Staphylococcus aureus hchA – Protein/nucleic acid deglycase HchA

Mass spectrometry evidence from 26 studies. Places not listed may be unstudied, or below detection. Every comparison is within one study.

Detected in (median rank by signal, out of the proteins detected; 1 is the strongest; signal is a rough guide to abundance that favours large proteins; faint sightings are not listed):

cultured cells | no. 140 of 1300 (22 studies, middle half 88 to 240)

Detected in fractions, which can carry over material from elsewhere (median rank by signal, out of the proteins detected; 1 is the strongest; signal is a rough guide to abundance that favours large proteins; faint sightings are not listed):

cultured cells, culture medium | no. 150 of 550 (4 studies, 97 to 170)
cultured cells, cytoplasm | no. 180 of 730 (1 study)

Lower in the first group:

A549 cell infection environment vs TSB medium [ciprofloxacin-resistant Staphylococcus aureus (strain NCTC 8325 background)]: 1.5x (n=3)
A549 cell infection environment vs TSB medium [ciprofloxacin-sensitive Staphylococcus aureus (strain NCTC 8325 background)]: 1.6x (n=3)
monensin-resistant mutant 1 vs susceptible parent strain [Staphylococcus aureus USA300 JE2 strains grown in Mueller-Hinton broth]: 1.3x (n=2)
monensin-resistant mutant 2 vs susceptible parent strain [Staphylococcus aureus USA300 JE2 strains grown in Mueller-Hinton broth]: 3x (n=2)
monensin-resistant mutant 3 vs susceptible parent strain [Staphylococcus aureus USA300 JE2 strains grown in Mueller-Hinton broth]: 1.4x (n=2)
monensin-resistant mutant 4 vs susceptible parent strain [Staphylococcus aureus USA300 JE2 strains grown in Mueller-Hinton broth]: 2.8x (n=2)
6 µM L15 (5 h) vs DMSO [Staphylococcus aureus USA300 Lac (JE2) cells]: 1.6x (n=4)
growth in milk vs growth on BHI [Staphylococcus aureus JE2 (MRSA) cultures grown on agar]: 2.6x (n=5)
growth in milk vs growth on bovine serum [Staphylococcus aureus JE2 (MRSA) cultures grown on agar]: 1.8x (n=5)